## Sus scrofa PDS5B (PDS5 cohesin associated factor B)

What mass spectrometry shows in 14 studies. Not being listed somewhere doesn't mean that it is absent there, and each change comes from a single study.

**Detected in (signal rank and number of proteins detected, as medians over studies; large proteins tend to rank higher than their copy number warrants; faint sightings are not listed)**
- granulosa cells	no. 190 of 3100 (1 study)
- pancreatic ductal organoids	no. 840 of 8300 (1 study)
- airway leukocytes	no. 1000 of 2400 (1 study)
- kidney	no. 1200 of 3300 (1 study)
- endometrium	no. 1700 of 5100 (1 study)
- lung	no. 2100 of 4200 (2 studies, 1500 to 2600)
- pituitary gland	no. 2700 of 6400 (1 study)
- anterior pituitary cells	no. 2800 of 6400 (1 study)
- ileum	no. 2000 of 3300 (1 study)
- pancreas	no. 2900 of 6500 (2 studies, 2700 to 3000)
- right atrium	no. 2700 of 5200 (1 study)
- lung lower lobe	no. 2100 of 3200 (1 study)
- lung upper lobe	no. 2000 of 2900 (1 study)
- right ventricle	no. 2700 of 5000 (1 study)
- duodenum	no. 2200 of 3500 (1 study)
- left atrium	no. 2800 of 5200 (1 study)
- left ventricle	no. 2800 of 5000 (1 study)
- longissimus dorsi muscle	no. 3100 of 5100 (1 study)

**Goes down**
- longissimus dorsi muscle of large-body Lijiang pigs; 6 months vs 0 months old, large-body Lijiang pigs: 3.3× (n=3)
- longissimus dorsi muscle of small-body Lijiang pigs; 6 months vs 0 months old, small-body Lijiang pigs: 2.7× (n=3)